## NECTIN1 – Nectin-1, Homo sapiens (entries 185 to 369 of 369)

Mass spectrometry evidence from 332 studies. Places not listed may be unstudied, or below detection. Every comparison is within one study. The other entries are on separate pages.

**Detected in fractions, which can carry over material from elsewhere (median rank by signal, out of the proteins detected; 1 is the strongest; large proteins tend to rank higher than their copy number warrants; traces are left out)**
N/TERT keratinocytes, cell surface	rank 71 of 2800 (1 study)
AMO-1 cells, cell surface	rank 74 of 2600 (3 studies, 63 to 79)
myeloma cell lines, cell surface	rank 45 of 850 (1 study)
BxPC-3 cells, culture medium	rank 82 of 2600 (1 study)
TOM-1 cells, cell surface	rank 120 of 2300 (1 study)
SEM cells, cell surface	rank 140 of 2400 (1 study)
B-ALL cell lines, cell surface	rank 96 of 750 (1 study)
MM.1S cells, cell surface	rank 220 of 2900 (1 study)
BJAB cells, cell surface	rank 140 of 940 (1 study)
KOPN-8 cells, cell surface	rank 220 of 2100 (1 study)
RPMI 8226 cells, cell surface	rank 260 of 2900 (2 studies, 210 to 320)
HF-TERT fibroblasts, cell surface (Homo sapiens with human cytomegalovirus)	rank 220 of 1700 (1 study)
RS4;11 cells, cell surface	rank 280 of 2600 (1 study)
T128 cells, cell surface	rank 290 of 2800 (1 study)
ARH-77 cells, cell surface	rank 280 of 2500 (1 study)
BEL-1 cells, cell surface	rank 270 of 2300 (1 study)
THP-1 cells, cell surface	rank 130 of 540 (1 study)
SW480 cells, culture medium	rank 370 of 3700 (2 studies, 360 to 380)
blood plasma, depleted of abundant proteins	rank 300 of 2200 (3 studies, 140 to 650)
colorectal cancer organoids, culture medium	rank 410 of 3700 (1 study)
SH-SY5Y cells, cell surface	rank 330 of 2300 (1 study)
blood plasma, perchloric acid-soluble fraction	rank 180 of 660 (1 study)
L363 cells, cell surface	rank 380 of 3000 (1 study)
PANC-1 cells, culture medium	rank 250 of 1200 (1 study)
MDA-MB-468 cells, culture medium	rank 350 of 2400 (1 study)
hippocampus, RIPA buffer extract	rank 480 of 4200 (1 study)
SUP-B15 cells, cell surface	rank 420 of 2300 (1 study)
SK-N-BE(2)-C cells, plasma membrane	rank 610 of 4900 (1 study)
HaCaT cells, culture medium	rank 300 of 1200 (2 studies, 280 to 330)
MIA PaCa-2 cells, cell surface	rank 340 of 1300 (1 study)
LS1034 cells, culture medium	rank 720 of 5700 (1 study)
HPDE cells, culture medium	rank 480 of 2000 (1 study)
hippocampus, lysis buffer extract	rank 750 of 4300 (1 study)
MCF-7 cells, extracellular vesicles	rank 560 of 2000 (1 study)
plasma cells, cell surface	rank 750 of 3500 (1 study)
COLO 205 cells, culture medium	rank 620 of 2200 (1 study)
angular gyrus, Sarkosyl-soluble fraction	rank 860 of 4000 (1 study)
HNSCC cell lines, culture medium	rank 760 of 3000 (1 study)
HBEC34-KT cells, culture medium	rank 1000 of 5000 (1 study)
NBL-S cells, plasma membrane	rank 1000 of 4800 (1 study)
rhabdomyosarcoma cells, membranes	rank 1200 of 4500 (1 study)
neuroblastoma xenograft, plasma membrane	rank 1300 of 4500 (1 study)
brain white matter, myelin	rank 1300 of 4600 (1 study)

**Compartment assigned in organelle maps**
plasma membrane	HEK293 cells, U2OS cells, iNeurons

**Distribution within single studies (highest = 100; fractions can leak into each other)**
esophagus cancer cell lines 100, upper aerodigestive tract cancer cell lines 70, prostate cancer cell lines 69, urinary tract cancer cells 34, down to kidney cancer cell lines 12
HCC70 cells 100, LCC2 cells 88, HCC1187 cells 87, SK-BR-3 cells 84, down to BT-549 cells 40
T47D cells 100, BT-20 cells 67, MDA-MB-157 cells 63, MCF7 cells 61, down to CAL-51 cells 44
MDA-MB-453 cells 100, HCC2157 cells 79, HCC1937 cells 58, HCC1599 cells 53, down to BT-549 cells 40
embryonic stem cells 100, embryoid bodies 95, foreskin fibroblasts 53
embryoid bodies 100, embryonic stem cells 51, foreskin fibroblasts 34
SEM cells cell surface 100, TOM-1 cells cell surface 98, KOPN-8 cells cell surface 37, BEL-1 cells cell surface 23, down to BV-173 cells cell surface 2
KG-1a cells 100, SKM-1 cells 87, ME-1 cells 66, UT-7 cells 25, down to SD-1 cells 4
HPB-ALL cells 100, KOPN-8 cells 98, TMD5 cells 76, CCRF-CEM cells 75, down to MOLT-4 cells 10
COR-L24 cells 100, TT cells 25, KYSE-270 cells 23, SU.86.86 cells 10
CAL-33 cells 100, Jurkat cells 11, SK-N-AS cells 6, HEK293T cells 3
NCI-H1437 cells culture medium 100, NCI-H1975 cells culture medium 36, NCI-H23 cells culture medium 23

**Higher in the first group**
human A375 melanoma cells | gemcitabine (20 nM, 24 h) vs untreated | 1.6-fold (n=3)
human A431 epidermoid carcinoma cells | gefitinib (48 h) vs untreated, both with control siRNA | 1.4-fold (n=3)
human A549 lung carcinoma cells (lysate) | actinomycin D + nutlin-3a vs untreated | 2.7-fold (n=3)
FACS-purified hCD45+ hCD33+ leukemic blasts from acute myeloid leukemia | second-passage xenograft vs primary sample | quantified only in Xenograft P2 (n=5)
large extracellular vesicles isolated from blood plasma of healthy adults | 7 days storage vs immediate processing, citrate tube | quantified only in Citrate 7 d (n=3)
10-week cortical organoids differentiated from human induced pluripotent stem cells vs human induced pluripotent stem cells (UCLiOO017-A-1 line) | cortical organoids (IDMA medium) vs undifferentiated iPSCs | 3.6-fold (n=3)
human neural stem cells differentiated in culture for 14 days vs human neural stem cells in culture | 14 days of differentiation (PBS) vs undifferentiated | 1.8-fold (n=3)
embryoid bodies differentiated from human HS980 embryonic stem cells vs human HS980 embryonic stem cells | embryoid body differentiation vs undifferentiated stem cells | 1.9-fold (n=3)
FACS-sorted erythroid cells from in vitro differentiation of human CD34+ hematopoietic stem and progenitor cells | orthochromatic stage vs polychromatophilic stage | 3.5-fold (n=4)
secreted proteins in serum-free conditioned medium of human HS-5 bone marrow stromal cells | LYN knockout vs wild type | quantified only in LYN KO (n=3)
human Huh7 hepatoma cells | 10 mM FAC vs untreated | 1.6-fold (n=4)
proliferative early-passage human IMR90 lung fibroblasts | serum starvation (0.01% FBS, 1 day) vs complete medium | 1.8-fold (n=3)
human hiPSC-derived Ngn2-induced neurons vs human hiPSCs | Ngn2-induced neurons (18 days) vs hiPSCs | 4.2-fold (n=2)
human iPSC-derived NGN2-induced glial-free excitatory neurons (igNeurons) differentiated from iPSCs | day 21 vs day 15 of differentiation | 1.6-fold (n=3)
human iPSC-derived NGN2-induced glial-free excitatory neurons (igNeurons) differentiated from iPSCs | day 40 neurons vs undifferentiated iPSCs | 7.7-fold (n=3)
human induced pluripotent stem cells 201B7 vs human dermal fibroblasts HDF1388 in culture | iPSC 201B7 vs parental dermal fibroblasts | 7.1-fold (n=3)
human induced pluripotent stem cells differentiated into keratinocytes in culture | day 17 of differentiation vs day 0 | 1.7-fold (n=5)
human KOLF2.1J iPSCs differentiated into neurons in culture | day 28 of neuronal differentiation vs undifferentiated iPSCs | 1.6-fold (n=5)
immortalized human KM155C25 skeletal muscle satellite cells | differentiation day 2 (48 h) vs proliferating myoblasts (day -1) | 1.5-fold (n=3)
immortalized human KM155C25 skeletal muscle satellite cells | differentiation day 3 (72 h) vs proliferating myoblasts (day -1) | 1.8-fold (n=3)
immortalized human KM155C25 skeletal muscle satellite cells | differentiation day 4 (96 h) vs proliferating myoblasts (day -1) | 1.7-fold (n=3)
human LUHMES cells differentiated towards neurons in culture | day 15 of differentiation vs day 0, wild type | quantified only in WT day 15 (n=3)
early-stage non-small cell lung cancer tumours | squamous cell carcinoma vs adenocarcinoma | 2.7-fold (n=32)
early-stage non-small cell lung cancer tumours | large cell neuroendocrine carcinoma vs adenocarcinoma | 1.4-fold (n=10)
human OCI-Ly18 diffuse large B cell lymphoma cells | EZH2 inhibitor vs DMSO | 2-fold (n=4)
human OCI-Ly18 diffuse large B cell lymphoma cells | DOT1L inhibitor plus EZH2 inhibitor vs DMSO | 2.3-fold (n=4)
human PaTu-8902 pancreatic cancer cells | 5 uM brequinar (24 h) vs DMSO | 1.7-fold (n=3)
full-thickness skin biopsies from leg wounds of healthy older adults | 2 days after wounding vs 1 day after wounding | 1.3-fold (n=14)
urine of people in living kidney transplantation | recipients 4 weeks after transplantation vs donors before transplantation | 2.2-fold (n=23)

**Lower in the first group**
human 22Rv1 prostate cancer cells vs human RWPE-1 benign prostate epithelial cells | 22Rv1 prostate cancer cells vs benign RWPE-1 cells, both in MEM | 2.7-fold (n=3)
high-abundance-protein-depleted serum from adult humans | COVID-19 patients vs healthy controls | 1.5-fold (n=7)
cultured human brain endothelial cells | interferon gamma vs untreated | 1.8-fold (n=3)
surgically resected breast tissue from patients with triple-negative breast cancer | triple-negative breast tumor vs matched adjacent non-tumor tissue | 2.2-fold (n=9)
primary normal human bronchial epithelial cells (NHBE) grown in culture | SARS-CoV-2 infection vs mock, both vehicle-treated | 1.7-fold (n=6)
human BT474 breast cancer cells | 20 µM E2 vs untreated | 1.7-fold (n=4)
human Calu-3 lung adenocarcinoma cells | alpha variant SARS-CoV-2 (7 days) vs not infected | 1.4-fold (n=3)
cultured human cells | covalent PIN1 inhibitor CL41 vs DMSO | 1.5-fold (n=2)
human DU145 prostate cancer cells | menadione vs untreated | 1.5-fold (n=4)
pan-cytokeratin-positive keratinocytes laser-microdissected from FFPE skin biopsies of people | toxic epidermal necrolysis vs healthy skin | 2.8-fold (n=5)
esophageal biopsies from humans | Barrett's esophagus vs normal esophagus | 3-fold (n=5)
patient-derived GNS166 glioma stem cells cultured as adherent neural stem cell cultures | 5 µM FRB44 vs untreated | 1.6-fold (n=4)
patient-derived GNS166 glioma stem cells cultured as adherent neural stem cell cultures | 5 µM FRB56 vs untreated | 1.8-fold (n=4)
human HCC827 lung adenocarcinoma cells | gefitinib-resistant HCC827/GR vs parental HCC827 | quantified only in HCC827 parental (n=3)
human HCT116 cells with auxin-inducible degron-tagged UPF1 | auxin-induced UPF1 depletion (24 h) vs DMSO | 1.8-fold (n=4)
human HEK293 cells | SDHA knockout vs control | 1.6-fold (n=3)
human HEK cells with inducible His-tagged AFG3L2 | doxycycline-induced AFG3L2 E408Q vs uninduced (DMSO) | 1.7-fold (n=5)
human HEK cells with inducible His-tagged SPG7 | doxycycline-induced SPG7 E409Q vs uninduced (DMSO) | 2.1-fold (n=5)
human HEK293T cells | chronic heat stress 39 °C for 4 days vs 37 °C, Hsp90α knockout | 1.9-fold (n=3)
human HEK293T cells | MG132 vs DMSO in complete medium | 1.9-fold (n=4)
human HEK293T cells | MG132 vs DMSO in cysteine-free medium | 1.8-fold (n=4)
human HFFF-TERT fibroblasts, cell-surface glycoprotein enrichment | vaccinia virus infection (18 h) vs mock | 5.8-fold (n=2)
cell surface of human HF-TERT fibroblasts infected with HCMV for 72 h | HCMV lacking UL148 and UL148D vs wild-type HCMV | 2.9-fold (n=2)
human HL-60 acute myeloid leukemia cells | venetoclax-azacitidine resistant subline vs parental | 2.2-fold (n=4)
NP-40-soluble fraction of human IMR90 lung fibroblasts | replicative senescent vs proliferative | quantified only in Proliferative (n=4)
induced hepatocytes differentiated from human iPSCs in culture vs human induced pluripotent stem cells | induced hepatocytes vs iPSCs, both control | 1.5-fold (n=5)
H9 human embryonic stem cells differentiating into induced neurons by NGN2 induction | day 1 vs day 0 of neuronal differentiation | 1.4-fold (n=2)
H9 human embryonic stem cells differentiating into induced neurons by NGN2 induction | day 2 vs day 0 of neuronal differentiation | 1.7-fold (n=2)
H9 human embryonic stem cells differentiating into induced neurons by NGN2 induction | day 4 vs day 0 of neuronal differentiation | 1.3-fold (n=2)
human iPSC-derived cells carrying doxycycline-inducible NGN2, cultured feeder-free | day 7 of neuronal induction vs undifferentiated iPSCs | 2.1-fold (n=3)
human KOLF2.1J iPSCs differentiated into neurons in culture | day 3 of neuronal differentiation vs undifferentiated iPSCs | 3.2-fold (n=5)
human KOLF2.1J iPSCs differentiated into neurons in culture | day 7 of neuronal differentiation vs undifferentiated iPSCs | 4.4-fold (n=5)
human KOLF2.1J iPSCs differentiated into neurons in culture | day 10 of neuronal differentiation vs undifferentiated iPSCs | 2.2-fold (n=5)
human iPSC-derived (KOLF2.1J) neurons differentiated for 21 days | HSV-1 (MOI 0.1, 5 days) vs mock infection | 2-fold (n=3)
human iPSC-derived (KOLF2.1J) neurons differentiated for 21 days | HSV-1 (MOI 1, 5 days) vs mock infection | 3.3-fold (n=3)
human iPSC-derived (KOLF2.1J) neurons differentiated for 21 days | HSV-1 (MOI 5, 5 days) vs mock infection | 2.5-fold (n=3)
human Ff-I01 iPSCs differentiated into hepatocyte-like cells in 2D culture | day 4 of differentiation vs day 0 iPSCs | 3.6-fold (n=2)
human Ff-I01 iPSCs differentiated into hepatocyte-like cells in 2D culture | day 7 of differentiation vs day 0 iPSCs | 2-fold (n=3)
human Ff-I01 iPSCs differentiated into hepatocyte-like cells in 2D culture | day 9 of differentiation vs day 0 iPSCs | 1.6-fold (n=3)
human Ff-I01 iPSCs differentiated into hepatocyte-like cells in 2D culture | day 11 of differentiation vs day 0 iPSCs | 1.3-fold (n=3); this study has 2 more such comparisons
human LNCaP prostate cancer cells vs human RWPE-1 benign prostate epithelial cells | LNCaP prostate cancer cells vs benign RWPE-1 cells, both in MEM | 3.7-fold (n=3)
human LNCaP cells | compound T (48 h) vs DMSO | 5.7-fold (n=3)
human MCF10A cells | TGF-β1 (10 days) vs untreated | 2.3-fold (n=2)
human MCF7 breast cancer cells | STARD7 shRNA knockdown vs control shRNA | 8.8-fold (n=3)
human MCF7 breast cancer cells | long-term estrogen-deprived (LTED) vs parental, both serum-starved and unstimulated | 1.7-fold (n=3)
human MCF7 breast cancer cells | tamoxifen-resistant (TAMR) vs parental, both serum-starved and unstimulated | 3-fold (n=3)
human MCF7 breast cancer cells | long-term estrogen-deprived (LTED) cells in their own estrogen-free medium vs parental cells in normal medium | 1.5-fold (n=3)
human MCF7 breast cancer cells | tamoxifen-resistant (TAMR) cells with 4-hydroxytamoxifen vs parental cells in normal medium | 1.8-fold (n=3)
human MCF7 breast cancer cells | long-term estrogen deprivation vs parental regular medium | 1.7-fold (n=3)
serum-free culture medium of human MDA-MB-231 breast cancer cells | palbociclib (7 days) vs DMSO | 1.9-fold (n=3)
human MDA-MB-231 triple-negative breast cancer cells | TR-57 (150 nM, 48 h) vs DMSO vehicle | 2.6-fold (n=11)
human NCI-H1944 lung adenocarcinoma cells | IFN-γ (48 h) vs no IFN-γ, both with PTP4A1 siRNA | 1.3-fold (n=3)
human PANC-1 pancreatic cancer cells | PRLX-93936 (500 nM, 10 h) vs DMSO | 1.5-fold (n=3)
human PaTu-8902 pancreatic cancer cells | 500 nM brequinar (7 days) vs DMSO | 1.6-fold (n=3)
human PaTu-8902 pancreatic cancer cells | 5 uM brequinar (7 days) vs DMSO | 2.7-fold (n=3)
human PC3 prostate cancer cells vs human RWPE-1 benign prostate epithelial cells | PC3 prostate cancer cells vs benign RWPE-1 cells, both in MEM | 3.9-fold (n=3)
human PC3 cells | compound T (48 h) vs DMSO | 2.7-fold (n=3)
human induced pluripotent stem cell-derived retinal pigment epithelium monolayers | 12 h after enzymatic dissociation vs undissociated monolayer | 1.3-fold (n=3)
human RWPE-1 benign prostate epithelial cells | KSFM vs MEM culture medium in RWPE-1 cells | 2.1-fold (n=3)
in vitro differentiated human SGBS adipocytes | rosiglitazone vs DMSO (8 days) | 1.7-fold (n=3)
in vitro differentiated human SGBS adipocytes | 10 µM TBBPA vs DMSO (8 days) | 2.2-fold (n=4)
in vitro differentiated human SGBS adipocytes | 10 µM TCBPA vs DMSO (8 days) | 1.7-fold (n=4)
human SH-SY5Y neuroblastoma cells | retinoic acid then retinoic acid plus TPA in 10% FBS for 6 days vs undifferentiated | 2.6-fold (n=3)
human SH-SY5Y neuroblastoma cells | retinoic acid then retinoic acid plus TPA in 3% FBS for 6 days vs undifferentiated | 2.1-fold (n=3)
human SKBR3 cells | 10-fold excess cysteine vs complete medium (24 h) | 1.8-fold (n=3)
human SW620 colorectal adenocarcinoma cells vs human SW480 colorectal adenocarcinoma cells | SW620 vs SW480 cells | 1.3-fold (n=3)
laser-microdissected grey matter of temporal cortex from human post-mortem brain | semantic dementia vs non-demented controls | 1.9-fold (n=22)
post-mortem middle temporal lobe grey matter from human donors | early-onset Alzheimer's disease vs age-matched cognitively unimpaired younger controls | 1.5-fold (n=11)
human thymus tissue | type B3 thymoma vs type A thymoma | 4.2-fold (n=5)
chromatin fraction of human U2OS cells | H2O2 (60 min) vs untreated | 1.9-fold (n=4)
culture supernatant of human U937 cells | IDN-6556 added to TNF plus Smac mimetic (7 h) | 3.9-fold (n=4)

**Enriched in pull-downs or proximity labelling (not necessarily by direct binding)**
streptavidin pull-downs of surface proximity-biotinylated proteins from human BLM melanoma cells | anti-PD-L1 proximity biotinylation pull-down vs IgG1 isotype control | 5.7-fold (n=3)
BirA*-FLAG bait BioID streptavidin pull-downs from human Flp-In T-REx 293 cells | Kir2.1 wild-type BioID vs transmembrane control BioID | quantified only in Kir2.1 WT (n=3)
cell surface of human 293T cells | biotinylated glycoproteins vs non-biotinylated background, parental cells | 50-fold (n=4)
cell surface of human 293T cells | biotinylated glycoproteins vs non-biotinylated background, TECPR2 mutant cells | 67-fold (n=4)
streptavidin pull-downs from patient-derived glioblastoma culture U3047MG | endocytosed biotinylated capture vs control capture, hypoxia | quantified only in Endocytosed hypoxia (n=3)
streptavidin pull-downs from patient-derived glioblastoma culture U3017MG | surface-biotinylated capture vs control capture, hypoxia | quantified only in Surface hypoxia (n=3)
streptavidin pull-downs from patient-derived glioblastoma culture U3017MG | endocytosed biotinylated capture vs control capture, hypoxia | quantified only in Endocytosed hypoxia (n=3)
NeutrAvidin pull-downs from polarized human T84 cell monolayers on transwell inserts | basolateral biotinylated pull-down vs non-biotinylated background | 2.4-fold (n=4)

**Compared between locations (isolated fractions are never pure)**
extracellular vesicles isolated by density gradient from postmortem brain tissue of individuals with Alzheimer's disease | density fraction 4 (endo-lysosomal-enriched EVs) vs fraction 1 (plasma membrane-enriched EVs) | 2.9-fold lower (n=8)
extracellular vesicles isolated by density gradient from postmortem brain tissue of individuals with Alzheimer's disease | density fraction 8 vs fraction 1 | 6-fold lower (n=5)
cortical brain tissue of healthy adult humans | isolated cerebral vessels vs bulk cortical tissue | 16-fold lower (n=4)
Homo sapiens cerebrospinal fluid | extracellular vesicles vs input CSF | 3.3-fold lower (n=2, technical repeats)
conditioned medium of human DiFi colorectal cancer cells | supermeres vs extracellular vesicle pellet, 3D culture | 13-fold higher (n=3)
Homo sapiens | foreskin fibroblasts vs H9 embryonic stem cells | 1.9-fold lower (n=3)
Homo sapiens | foreskin fibroblasts vs HS980 embryonic stem cells | 1.5-fold lower (n=3)
Homo sapiens | HUVECs vs iPSCs | 5.6-fold lower (n=3)
Homo sapiens | islets vs exocrine tissue, non-pregnant | 1.8-fold higher (n=6)
Homo sapiens | PC3 vs 22RV1 cells, both vehicle controls in full medium | 3.9-fold lower (n=2)
Homo sapiens cell surface | RS4;11 B-ALL cells vs EBV B lymphoblastoid cells | 3.7-fold higher (n=3)
Homo sapiens | SCC-25 cells vs HSC-6 cells | 2.5-fold higher (n=3)

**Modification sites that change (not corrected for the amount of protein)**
S422 phosphorylation (Q15223): differentiated human SGBS adipocytes at day 12 vs human SGBS preadipocytes | differentiated adipocytes (solvent) vs preadipocytes | 2.1-fold higher (n=4)
S422 phosphorylation (Q15223): human SW-480 colorectal adenocarcinoma cells | LB-100 (4 µM, 12 h) vs untreated | 3.1-fold lower (n=4)
S422 phosphorylation (Q15223): human U251 glioblastoma cells | 10 µM L41 (72 h) vs untreated | 1.5-fold higher (n=4)
S434 phosphorylation (Q15223): human SW-480 colorectal adenocarcinoma cells | LB-100 (4 µM, 12 h) vs untreated | 4.9-fold lower (n=4)
S434 phosphorylation (Q15223): orthotopic xenograft tumours of human HPAF-II pancreatic cancer cells in NSG mice | ETC-159 (56 h) vs vehicle | 1.5-fold lower (n=5)
S435 phosphorylation (Q15223): human NCI-H358 lung cancer cells | MRTX1257 (72 h) vs DMSO | 1.6-fold lower (n=4)
S435 phosphorylation (Q15223): human SW-480 colorectal adenocarcinoma cells | LB-100 (4 µM, 12 h) vs untreated | 5-fold lower (n=4)
S435 phosphorylation (Q15223): orthotopic xenograft tumours of human HPAF-II pancreatic cancer cells in NSG mice | ETC-159 (56 h) vs vehicle | 1.6-fold lower (n=5)
Y418 phosphorylation (Q15223): human pluripotent stem cells differentiating into cerebral organoids | 4 days vs 0 min of differentiation | 1.3-fold higher (n=4)